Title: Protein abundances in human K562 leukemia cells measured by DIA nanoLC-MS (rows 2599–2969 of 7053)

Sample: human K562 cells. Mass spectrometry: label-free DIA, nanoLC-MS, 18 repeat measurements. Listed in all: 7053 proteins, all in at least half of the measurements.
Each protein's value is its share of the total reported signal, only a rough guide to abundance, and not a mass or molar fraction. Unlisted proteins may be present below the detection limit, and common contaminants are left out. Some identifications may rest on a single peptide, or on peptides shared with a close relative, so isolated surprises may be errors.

symbol	description	amount (ppm)	seen in
TADA3	Transcriptional adapter 3	45	18/18
HM13	Signal peptide peptidase	45	18/18
ASAH1	Acid ceramidase	45	18/18
WDHD1	WD repeat and HMG-box DNA-binding protein 1	45	18/18
POLE4	DNA polymerase epsilon subunit 4	45	18/18
MCM3AP	Germinal-center associated nuclear protein	45	18/18
NOL10	Nucleolar protein 10	45	18/18
BRAT1	Integrator complex assembly factor BRAT1	45	18/18
AURKA	Aurora kinase A	45	18/18
UBE2B	Ubiquitin-conjugating enzyme E2 B	45	18/18
RTN3	Reticulon-3	45	18/18
MYL1/MYL3	Myosin light chain 1/3, skeletal muscle isoform	45	18/18
RBM5	RNA-binding protein 5	45	18/18
PSME4	Proteasome activator complex subunit 4	44	18/18
MORF4L2	Mortality factor 4-like protein 2	44	18/18
COL4A4	Collagen alpha-4(IV) chain	44	18/18
TFCP2	Alpha-globin transcription factor CP2	44	18/18
AFDN	Afadin	44	18/18
EXOSC7	Exosome complex component RRP42	44	18/18
BICD2	Protein bicaudal D homolog 2	44	18/18
PPP1R9B	Neurabin-2	44	18/18
UQCC6	Ubiquinol-cytochrome c reductase complex assembly factor 6	44	18/18
SMARCAD1	SWI/SNF-related matrix-associated actin-dependent regulator of chromatin subfamily A containing DEAD/H box 1	44	18/18
TUT1	Speckle targeted PIP5K1A-regulated poly(A) polymerase	44	18/18
POLDIP3	Polymerase delta-interacting protein 3	44	18/18
NDC80	Kinetochore protein NDC80 homolog	44	18/18
NUMB	Protein numb homolog	44	18/18
MED12	Mediator of RNA polymerase II transcription subunit 12	44	18/18
ABCB7	Iron-sulfur clusters transporter ABCB7, mitochondrial	44	18/18
REXO4	RNA exonuclease 4	44	18/18
NCDN	Neurochondrin	44	18/18
ABT1	Activator of basal transcription 1	44	18/18
MRPS30	Large ribosomal subunit protein mL65	44	18/18
ARL6IP4	ADP-ribosylation factor-like protein 6-interacting protein 4	44	18/18
RIC8A	Chaperone Ric-8A	44	18/18
MCRIP1	Mapk-regulated corepressor-interacting protein 1	44	18/18
SNUPN	Snurportin-1	44	18/18
THADA	tRNA (32-2'-O)-methyltransferase regulator THADA	44	18/18
AGO2	Protein argonaute-2	44	18/18
PPP6R1	Serine/threonine-protein phosphatase 6 regulatory subunit 1	44	18/18
KLC2	Kinesin light chain 2	44	18/18
TMED9	Transmembrane emp24 domain-containing protein 9	44	18/18
LRPAP1	Alpha-2-macroglobulin receptor-associated protein	44	18/18
LTN1	E3 ubiquitin-protein ligase listerin	44	18/18
PDXP	Chronophin	44	18/18
RBBP6	E3 ubiquitin-protein ligase RBBP6	44	18/18
SDHAF3	Succinate dehydrogenase assembly factor 3, mitochondrial	44	18/18
TIMMDC1	Complex I assembly factor TIMMDC1, mitochondrial	44	18/18
RNF138	E3 ubiquitin-protein ligase RNF138	44	18/18
SACM1L	Phosphatidylinositol-3-phosphatase SAC1	43	18/18
ADPRS	ADP-ribosylhydrolase ARH3	43	18/18
ZFAND6	AN1-type zinc finger protein 6	43	18/18
YKT6	Synaptobrevin homolog YKT6	43	18/18
CDCA8	Borealin	43	18/18
SLC25A22	Mitochondrial glutamate carrier 1	43	18/18
IRF3	Interferon regulatory factor 3	43	18/18
LSR	Lipolysis-stimulated lipoprotein receptor	43	18/18
TRIM33	E3 ubiquitin-protein ligase TRIM33	43	18/18
MRPL38	Large ribosomal subunit protein mL38	43	18/18
RABL3	Rab-like protein 3	43	18/18
PCTP	Phosphatidylcholine transfer protein	43	18/18
CLP1	Polyribonucleotide 5'-hydroxyl-kinase Clp1	43	18/18
MRPS25	Small ribosomal subunit protein mS25	43	18/18
PSMG4	Proteasome assembly chaperone 4	43	18/18
MKLN1	Muskelin	43	18/18
MRPS34	Small ribosomal subunit protein mS34	43	18/18
USP47	Ubiquitin carboxyl-terminal hydrolase 47	43	18/18
NDUFB4	NADH dehydrogenase [ubiquinone] 1 beta subcomplex subunit 4	43	18/18
WRNIP1	ATPase WRNIP1	43	18/18
CEP290	Centrosomal protein of 290 kDa	43	18/18
KIFBP	KIF-binding protein	43	18/18
MRPS12	Small ribosomal subunit protein uS12m	43	18/18
EXOC3	Exocyst complex component 3	43	18/18
IBA57	Iron-sulfur cluster assembly factor IBA57, mitochondrial	43	18/18
RAB18	Ras-related protein Rab-18	43	18/18
SEC23A	Protein transport protein Sec23A	43	18/18
RNF213	E3 ubiquitin-protein ligase RNF213	43	18/18
POLE	DNA polymerase epsilon catalytic subunit A	43	18/18
NDUFB6	NADH dehydrogenase [ubiquinone] 1 beta subcomplex subunit 6	43	18/18
KLHL18	Kelch-like protein 18	43	18/18
ASF1B	Histone chaperone ASF1B	43	18/18
TARS2	Threonine--tRNA ligase, mitochondrial	43	18/18
MRPL2	Large ribosomal subunit protein uL2m	43	18/18
SH3BP1	SH3 domain-binding protein 1	43	18/18
CCDC71L	Coiled-coil domain-containing protein 71L	43	18/18
GPATCH11	G patch domain-containing protein 11	43	18/18
TSSC4	U5 small nuclear ribonucleoprotein TSSC4	43	18/18
ALDH1A1	Aldehyde dehydrogenase 1A1	43	18/18
MRPS21	Small ribosomal subunit protein bS21m	43	18/18
NIPBL	Nipped-B-like protein	43	18/18
ALDH4A1	Delta-1-pyrroline-5-carboxylate dehydrogenase, mitochondrial	43	18/18
PAXX	Protein PAXX	43	18/18
CCNK	Cyclin-K	43	18/18
VPS33A	Vacuolar protein sorting-associated protein 33A	43	18/18
TRAF2	TNF receptor-associated factor 2	43	18/18
DIS3L	DIS3-like exonuclease 1	43	18/18
UQCRQ	Cytochrome b-c1 complex subunit 8	43	18/18
TMUB1	Transmembrane and ubiquitin-like domain-containing protein 1	43	18/18
YLPM1	YLP motif-containing protein 1	43	18/18
ATP6V1D	V-type proton ATPase subunit D	43	18/18
ARRB1	Beta-arrestin-1	42	18/18
LSM10	U7 snRNA-associated Sm-like protein LSm10	42	18/18
ORC5	Origin recognition complex subunit 5	42	18/18
TRIT1	tRNA dimethylallyltransferase	42	18/18
ZBED1	E3 SUMO-protein ligase ZBED1	42	18/18
CCDC50	Coiled-coil domain-containing protein 50	42	18/18
AKT1S1	Proline-rich AKT1 substrate 1	42	18/18
PDLIM4	PDZ and LIM domain protein 4	42	18/18
SSBP2	Single-stranded DNA-binding protein 2	42	18/18
DPH2	2-(3-amino-3-carboxypropyl)histidine synthase subunit 2	42	18/18
MRPL43	Large ribosomal subunit protein mL43	42	18/18
TM9SF4	Transmembrane 9 superfamily member 4	42	18/18
MORC3	MORC family CW-type zinc finger protein 3	42	18/18
CHCHD10	Coiled-coil-helix-coiled-coil-helix domain-containing protein 10, mitochondrial	42	18/18
CGGBP1	CGG triplet repeat-binding protein 1	42	18/18
BST2	Bone marrow stromal antigen 2	42	18/18
NOC4L	Nucleolar complex protein 4 homolog	42	18/18
SPEN	Msx2-interacting protein	42	18/18
TMEM165	Putative divalent cation/proton antiporter TMEM165	42	18/18
IRF2BP2	Interferon regulatory factor 2-binding protein 2	42	18/18
SIN3A	Paired amphipathic helix protein Sin3a	42	18/18
CFAP20	Cilia- and flagella-associated protein 20	42	18/18
FASTKD2	FAST kinase domain-containing protein 2, mitochondrial	42	18/18
AGAP3	Arf-GAP with GTPase, ANK repeat and PH domain-containing protein 3	42	18/18
XRCC4	DNA repair protein XRCC4	42	18/18
FLII	Protein flightless-1 homolog	42	18/18
RPS19BP1	Active regulator of SIRT1	42	18/18
NDUFS4	NADH dehydrogenase [ubiquinone] iron-sulfur protein 4, mitochondrial	42	18/18
SNX17	Sorting nexin-17	42	18/18
ATXN2	Ataxin-2	42	18/18
DUSP12	Dual specificity protein phosphatase 12	42	18/18
COA3	Cytochrome c oxidase assembly factor 3 homolog, mitochondrial	42	18/18
MTR	Methionine synthase	42	18/18
NEDD1	Protein NEDD1	42	18/18
PRKAA1	5'-AMP-activated protein kinase catalytic subunit alpha-1	42	18/18
RER1	Protein RER1	42	18/18
REPS1	RalBP1-associated Eps domain-containing protein 1	42	18/18
BAZ2A	Bromodomain adjacent to zinc finger domain protein 2A	42	18/18
ALDH16A1	Aldehyde dehydrogenase family 16 member A1	42	18/18
SMAD2	Mothers against decapentaplegic homolog 2	42	18/18
TCF3	Transcription factor E2-alpha	42	18/18
VPS25	Vacuolar protein-sorting-associated protein 25	42	18/18
SPRYD4	SPRY domain-containing protein 4	42	18/18
ZMYND8	MYND-type zinc finger-containing chromatin reader ZMYND8	42	18/18
AURKB	Aurora kinase B	42	18/18
FAM210B	Protein FAM210B, mitochondrial	41	18/18
ARHGAP6	Rho GTPase-activating protein 6	41	18/18
YIPF4	Protein YIPF4	41	18/18
GGPS1	Geranylgeranyl pyrophosphate synthase	41	18/18
RAB11FIP1	Rab11 family-interacting protein 1	41	18/18
PITRM1	Presequence protease, mitochondrial	41	18/18
QRICH1	Transcriptional regulator QRICH1	41	18/18
TBC1D13	TBC1 domain family member 13	41	18/18
FOXK1	Forkhead box protein K1	41	18/18
LSM14B	Protein LSM14 homolog B	41	18/18
DDX49	Probable ATP-dependent RNA helicase DDX49	41	18/18
CWF19L1	CWF19-like protein 1	41	18/18
FYCO1	FYVE and coiled-coil domain-containing protein 1	41	18/18
ELP5	Elongator complex protein 5	41	18/18
SRCAP	Helicase SRCAP	41	18/18
GBF1	Golgi-specific brefeldin A-resistance guanine nucleotide exchange factor 1	41	18/18
HOOK3	Protein Hook homolog 3	41	18/18
EEF2K	Eukaryotic elongation factor 2 kinase	41	18/18
UBE4A	Ubiquitin conjugation factor E4 A	41	18/18
WIZ	Protein Wiz	41	18/18
SKA3	Spindle and kinetochore-associated protein 3	41	18/18
DCAF16	DDB1- and CUL4-associated factor 16	41	18/18
PDHX	Pyruvate dehydrogenase protein X component, mitochondrial	41	18/18
SLAIN2	SLAIN motif-containing protein 2	41	18/18
UTP20	Small subunit processome component 20 homolog	41	18/18
NFYC	Nuclear transcription factor Y subunit gamma	41	18/18
DDX24	ATP-dependent RNA helicase DDX24	41	18/18
NDUFB1	NADH dehydrogenase [ubiquinone] 1 beta subcomplex subunit 1	41	18/18
ASCC3	Activating signal cointegrator 1 complex subunit 3	41	18/18
POLR3E	DNA-directed RNA polymerase III subunit RPC5	41	18/18
SUZ12	Polycomb protein SUZ12	41	18/18
COX7A2L	Cytochrome c oxidase subunit 7A2-like, mitochondrial	41	18/18
SLC5A6	Sodium-dependent multivitamin transporter	41	18/18
HP1BP3	Heterochromatin protein 1-binding protein 3	41	18/18
BCKDHA	2-oxoisovalerate dehydrogenase subunit alpha, mitochondrial	41	18/18
PC	Pyruvate carboxylase, mitochondrial	41	18/18
KTN1	Kinectin	41	18/18
CNOT9	CCR4-NOT transcription complex subunit 9	41	18/18
TRIM27	Zinc finger protein RFP	41	18/18
OPLAH	5-oxoprolinase	40	18/18
MAP3K7	Mitogen-activated protein kinase kinase kinase 7	40	18/18
MED1	Mediator of RNA polymerase II transcription subunit 1	40	18/18
TIA1	Cytotoxic granule associated RNA binding protein TIA1	40	18/18
RBM26	RNA-binding protein 26	40	18/18
FKBP8	Peptidyl-prolyl cis-trans isomerase FKBP8	40	18/18
RTN4IP1	NAD(P)H oxidoreductase RTN4IP1, mitochondrial	40	18/18
CWC22	Pre-mRNA-splicing factor CWC22 homolog	40	18/18
NIF3L1	NIF3-like protein 1	40	18/18
SPTLC2	Serine palmitoyltransferase 2	40	18/18
EZH2	Histone-lysine N-methyltransferase EZH2	40	18/18
PPAN	Suppressor of SWI4 1 homolog	40	18/18
GPN1	GPN-loop GTPase 1	40	18/18
LANCL2	LanC-like protein 2	40	18/18
PNKP	Bifunctional polynucleotide phosphatase/kinase	40	18/18
NCAPG2	Condensin-2 complex subunit G2	40	18/18
PYM1	Partner of Y14 and mago	40	18/18
NF1	Neurofibromin	40	18/18
PIGBOS1	Protein PIGBOS1	40	18/18
MCMBP	Mini-chromosome maintenance complex-binding protein	40	18/18
CUL5	Cullin-5	40	18/18
RIOK2	Serine/threonine-protein kinase RIO2	40	18/18
RAMAC	RNA guanine-N7 methyltransferase activating subunit	40	18/18
GSK3A	Glycogen synthase kinase-3 alpha	40	18/18
TOP3B	DNA topoisomerase 3-beta-1	40	18/18
PPOX	Protoporphyrinogen oxidase	40	18/18
MANF	Mesencephalic astrocyte-derived neurotrophic factor	40	18/18
KPNA3	Importin subunit alpha-4	40	18/18
CIB1	Calcium and integrin-binding protein 1	40	18/18
CDC23	Cell division cycle protein 23 homolog	40	18/18
TNIK	TRAF2 and NCK-interacting protein kinase	40	18/18
UQCC2	Ubiquinol-cytochrome c reductase complex assembly factor 2	40	18/18
SETDB1	Histone-lysine N-methyltransferase SETDB1	40	18/18
STRN	Striatin	40	18/18
FANCD2	Fanconi anemia group D2 protein	40	18/18
UGDH	UDP-glucose 6-dehydrogenase	40	18/18
THG1L	Probable tRNA(His) guanylyltransferase	40	18/18
TNPO2	Transportin-2	40	18/18
UGGT1	UDP-glucose:glycoprotein glucosyltransferase 1	40	18/18
FTSJ1	tRNA (cytidine(32)/guanosine(34)-2'-O)-methyltransferase	40	18/18
HMG20A	High mobility group protein 20A	40	18/18
MTHFR	Methylenetetrahydrofolate reductase (NADPH)	40	18/18
IMP4	U3 small nucleolar ribonucleoprotein protein IMP4	40	18/18
SUPV3L1	ATP-dependent RNA helicase SUPV3L1, mitochondrial	40	18/18
SPTB	Spectrin beta chain, erythrocytic	40	18/18
FAM98A	Protein FAM98A	39	18/18
LRRC57	Leucine-rich repeat-containing protein 57	39	18/18
TMEM167A	Protein kish-A	39	18/18
DCUN1D1	DCN1-like protein 1	39	18/18
TRRAP	Transformation/transcription domain-associated protein	39	18/18
MAVS	Mitochondrial antiviral-signaling protein	39	18/18
GP1BB	Platelet glycoprotein Ib beta chain	39	18/18
DAXX	Death domain-associated protein 6	39	18/18
KDM2A	Lysine-specific demethylase 2A	39	18/18
UTP3	Something about silencing protein 10	39	18/18
PPFIA1	Liprin-alpha-1	39	18/18
RAB4A	Ras-related protein Rab-4A	39	18/18
TECR	Very-long-chain enoyl-CoA reductase	39	18/18
ECD	Protein ecdysoneless homolog	39	18/18
MYO18A	Unconventional myosin-XVIIIa	39	18/18
MCFD2	Multiple coagulation factor deficiency protein 2	39	18/18
RABGGTA	Geranylgeranyl transferase type-2 subunit alpha	39	18/18
FAR1	Fatty acyl-CoA reductase 1	39	18/18
FXN	Frataxin, mitochondrial	39	18/18
ZCCHC3	Zinc finger CCHC domain-containing protein 3	39	18/18
CNOT3	CCR4-NOT transcription complex subunit 3	39	18/18
GMIP	GEM-interacting protein	39	18/18
AGFG1	Arf-GAP domain and FG repeat-containing protein 1	39	18/18
UPF3B	Regulator of nonsense transcripts 3B	39	18/18
TTC9C	Tetratricopeptide repeat protein 9C	39	18/18
VMA21	Vacuolar ATPase assembly integral membrane protein VMA21	39	18/18
RAP1GDS1	Rap1 GTPase-GDP dissociation stimulator 1	39	18/18
GRPEL2	GrpE protein homolog 2, mitochondrial	39	18/18
MED18	Mediator of RNA polymerase II transcription subunit 18	39	18/18
RNF214	RING finger protein 214	39	18/18
COX20	Cytochrome c oxidase assembly protein COX20, mitochondrial	39	16/18
ZMYM4	Zinc finger MYM-type protein 4	39	18/18
GSTM2	Glutathione S-transferase Mu 2	39	18/18
NFE2	Transcription factor NF-E2 45 kDa subunit	39	18/18
CDK4	Cyclin-dependent kinase 4	39	18/18
RREB1	Ras-responsive element-binding protein 1	39	18/18
KNL1	Outer kinetochore KNL1 complex subunit KNL1	39	18/18
SAMHD1	Deoxynucleoside triphosphate triphosphohydrolase SAMHD1	39	18/18
TXNRD2	Thioredoxin reductase 2, mitochondrial	39	18/18
YTHDF1	YTH domain-containing family protein 1	39	18/18
PRPSAP2	Phosphoribosyl pyrophosphate synthase-associated protein 2	39	18/18
PDCL	Phosducin-like protein	39	18/18
RABEPK	Rab9 effector protein with kelch motifs	39	18/18
PPP2R5A	Serine/threonine-protein phosphatase 2A 56 kDa regulatory subunit alpha isoform	39	18/18
TRMT6	tRNA (adenine(58)-N(1))-methyltransferase non-catalytic subunit TRM6	39	18/18
PPP4R3B	Serine/threonine-protein phosphatase 4 regulatory subunit 3B	38	18/18
AHCYL1	S-adenosylhomocysteine hydrolase-like protein 1	38	18/18
YTHDC1	YTH domain-containing protein 1	38	18/18
NFS1	Cysteine desulfurase	38	18/18
AHCTF1	Protein ELYS	38	18/18
PHF14	PHD finger protein 14	38	18/18
HMOX2	Heme oxygenase 2	38	18/18
ORC2	Origin recognition complex subunit 2	38	18/18
GIPC1	PDZ domain-containing protein GIPC1	38	18/18
DRG2	Developmentally-regulated GTP-binding protein 2	38	18/18
TDRD3	Tudor domain-containing protein 3	38	18/18
ERI3	ERI1 exoribonuclease 3	38	18/18
AURKAIP1	Small ribosomal subunit protein mS38	38	18/18
CHURC1	Protein Churchill	38	18/18
BAG3	BAG family molecular chaperone regulator 3	38	18/18
AMBRA1	Activating molecule in BECN1-regulated autophagy protein 1	38	18/18
WDR48	WD repeat-containing protein 48	38	18/18
ATG4B	Cysteine protease ATG4B	38	18/18
CDC40	Pre-mRNA-processing factor 17	38	18/18
TSG101	Tumor susceptibility gene 101 protein	38	18/18
TRABD	TraB domain-containing protein	38	18/18
PRMT7	Protein arginine N-methyltransferase 7	38	18/18
SRPRA	Signal recognition particle receptor subunit alpha	38	18/18
NDUFAF4	NADH dehydrogenase [ubiquinone] 1 alpha subcomplex assembly factor 4	38	18/18
RIOK1	Serine/threonine-protein kinase RIO1	38	18/18
MLH1	DNA mismatch repair protein Mlh1	38	18/18
NIPSNAP3A	Protein NipSnap homolog 3A	38	18/18
MAGEA9	Melanoma-associated antigen 9	38	18/18
ANKRD28	Serine/threonine-protein phosphatase 6 regulatory ankyrin repeat subunit A	38	18/18
ILK	Scaffold protein ILK	38	18/18
GTF3C3	General transcription factor 3C polypeptide 3	38	18/18
RCSD1	CapZ-interacting protein	38	18/18
POLR2L	DNA-directed RNA polymerases I, II, and III subunit RPABC5	38	18/18
BLOC1S3	Biogenesis of lysosome-related organelles complex 1 subunit 3	38	18/18
TIMM10B	Mitochondrial import inner membrane translocase subunit Tim10 B	38	18/18
PBX2	Pre-B-cell leukemia transcription factor 2	38	18/18
PPP1R18	Phostensin	38	18/18
BRK1	Protein BRICK1	38	18/18
RBM33	RNA-binding protein 33	38	18/18
MMUT	Methylmalonyl-CoA mutase, mitochondrial	38	18/18
GABPA	GA-binding protein alpha chain	38	18/18
SEPTIN2	Septin-2	38	18/18
EFL1	Elongation factor-like GTPase 1	38	18/18
NVL	Nuclear valosin-containing protein-like	38	18/18
GAK	Cyclin-G-associated kinase	38	18/18
PPP1R2	Protein phosphatase inhibitor 2	38	18/18
HAUS4	HAUS augmin-like complex subunit 4	38	18/18
RRP7A	Ribosomal RNA-processing protein 7 homolog A	38	18/18
AGPAT5	1-acyl-sn-glycerol-3-phosphate acyltransferase epsilon	38	18/18
NARF	Nuclear prelamin A recognition factor	38	18/18
NUDT16L1	Tudor-interacting repair regulator protein	38	18/18
PUM2	Pumilio homolog 2	38	18/18
VPS53	Vacuolar protein sorting-associated protein 53 homolog	38	18/18
SESN2	Sestrin-2	38	18/18
WDR76	WD repeat-containing protein 76	38	18/18
PRKAB1	5'-AMP-activated protein kinase subunit beta-1	38	18/18
POLR1F	DNA-directed RNA polymerase I subunit RPA43	38	18/18
PLCD1	1-phosphatidylinositol 4,5-bisphosphate phosphodiesterase delta-1	38	18/18
PRKCA	Protein kinase C alpha type	37	18/18
CYB5R3	NADH-cytochrome b5 reductase 3	37	18/18
ANAPC5	Anaphase-promoting complex subunit 5	37	18/18
TBC1D15	TBC1 domain family member 15	37	18/18
DAP	Death-associated protein 1	37	18/18
LRRFIP1	Leucine-rich repeat flightless-interacting protein 1	37	18/18
NDUFV1	NADH dehydrogenase [ubiquinone] flavoprotein 1, mitochondrial	37	18/18
ARL15	ADP-ribosylation factor-like protein 15	37	18/18
RGS10	Regulator of G-protein signaling 10	37	18/18
KIF14	Kinesin-like protein KIF14	37	18/18
SUGP1	SURP and G-patch domain-containing protein 1	37	18/18
MAIP1	m-AAA protease-interacting protein 1, mitochondrial	37	18/18
ACSS2	Acetyl-coenzyme A synthetase, cytoplasmic	37	18/18
METTL13	eEF1A lysine and N-terminal methyltransferase	37	18/18
TMA16	Translation machinery-associated protein 16	37	18/18
FAHD2A	Oxaloacetate tautomerase FAHD2A, mitochondrial	37	18/18
TEX10	Testis-expressed protein 10	37	18/18
CENPH	Centromere protein H	37	18/18
NIPSNAP2	Protein NipSnap homolog 2	37	18/18
SPAST	Spastin	37	18/18
IPO8	Importin-8	37	18/18
SMN1	Survival motor neuron protein	37	18/18
NR2C2	Nuclear receptor subfamily 2 group C member 2	37	18/18
TMEM106B	Transmembrane protein 106B	37	18/18
ST3GAL2	CMP-N-acetylneuraminate-beta-galactosamide-alpha-2,3-sialyltransferase 2	37	18/18
RLIG1	RNA ligase 1	37	18/18
VPS52	Vacuolar protein sorting-associated protein 52 homolog	37	18/18
CWC27	Spliceosome-associated protein CWC27 homolog	37	18/18
TRIM11	E3 ubiquitin-protein ligase TRIM11	37	18/18
UQCR10	Cytochrome b-c1 complex subunit 9	37	18/18
NUP210	Nuclear pore membrane glycoprotein 210	37	18/18
TRNT1	CCA tRNA nucleotidyltransferase 1, mitochondrial	37	18/18
TRMT1L	tRNA (guanine(27)-N(2))-dimethyltransferase	37	18/18
DYRK1A	Dual specificity tyrosine-phosphorylation-regulated kinase 1A	37	18/18
LRCH3	DISP complex protein LRCH3	37	18/18
MAGED2	Melanoma-associated antigen D2	37	18/18
VCX/VCX3B/VCX2/…	Variable charge X-linked protein 1	37	18/18
UBQLN2	Ubiquilin-2	37	18/18
MRPL48	Large ribosomal subunit protein mL48	37	18/18